# Small molecules in dichloromethane extracts of plant growth-promoting Pseudomonas cultures and their Tn5 mutants

Three strains of plant growth-promoting soil Pseudomonas and transposon (Tn5) insertion mutants derived from them were grown in culture, and their metabolites were extracted with dichloromethane for LC-MS/MS. The work was aimed at identifying the signal behind the Gac system, a two-component regulatory pathway (GacS/GacA) that controls secondary metabolism and biocontrol traits in pseudomonads. Compounds here were named by matching fragment spectra to reference libraries, and all strains and mutants are pooled.

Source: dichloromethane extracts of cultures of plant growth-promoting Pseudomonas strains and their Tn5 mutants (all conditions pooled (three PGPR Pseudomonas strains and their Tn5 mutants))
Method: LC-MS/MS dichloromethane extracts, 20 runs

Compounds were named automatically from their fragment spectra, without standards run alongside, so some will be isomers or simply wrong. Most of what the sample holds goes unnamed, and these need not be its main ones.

| compound | runs seen in |
| --- | --- |
| cyclo(Tyr-Pro) | 20/20 |
| Phe-C8:0 | 20/20 |
| C10:0 N-Acyl tyrosine | 18/20 |
| Methionine octanoyl conjugate | 6/20 |
| Lumichrome | 4/20 |
| 3-Hydroxy-C10-homoserine lactone | 3/20 |
| 3-Oxo-C6-homoserine lactone | 3/20 |
| C10:0 N-Acyl tryptophan | 3/20 |
| Indole-3-carboxylic acid | 3/20 |
| Anthranilic acid | 2/20 |
| Tyr-C8:0 | 2/20 |

Several recognisable bacterial signalling and secondary metabolites appear, including the acyl-homoserine lactone quorum-sensing molecules 3-oxo-C6-HSL and 3-hydroxy-C10-HSL, the cyclic dipeptide cyclo(Tyr-Pro), and tryptophan-pathway compounds such as anthranilic acid and indole-3-carboxylic acid. A family of N-acyl amino acids (octanoyl or decanoyl conjugates of phenylalanine, tyrosine, methionine and tryptophan) is also matched, with octanoyl phenylalanine and decanoyl tyrosine found in most runs. These names come from spectral library matches and have not been confirmed with standards.